A0A0K8RC33 (40S ribosomal protein S23) in Ixodes ricinus

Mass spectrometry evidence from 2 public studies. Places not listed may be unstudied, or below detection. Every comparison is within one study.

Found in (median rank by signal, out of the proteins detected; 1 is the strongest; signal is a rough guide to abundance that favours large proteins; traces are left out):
midgut | rank 490 of 940 (2 studies, 320 to 660)

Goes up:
midgut of adult female Ixodes ricinus ticks; 3 days of feeding vs unfed: 2.2-fold (n=3)

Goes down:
midgut of Ixodes ricinus nymphs; fully fed vs unfed: 2.7-fold (n=3)